PS O-38:6

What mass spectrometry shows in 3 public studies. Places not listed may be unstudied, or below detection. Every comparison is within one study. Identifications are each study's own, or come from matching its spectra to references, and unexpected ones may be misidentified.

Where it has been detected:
MIA PaCa-2 cells (Homo sapiens): 1 study
frontal cortex (Homo sapiens): 1 study
brain (Mus musculus): 1 study
spinal cord (Mus musculus): 1 study

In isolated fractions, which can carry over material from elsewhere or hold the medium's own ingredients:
frontal cortex, extracellular vesicles (Homo sapiens): 1 study

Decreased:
Cre-positive (Myrf loss) vs Cre-negative, 12 weeks after tamoxifen [spinal cord of Plp1-iCKO-Myrf mice]: 1.6x (n=5)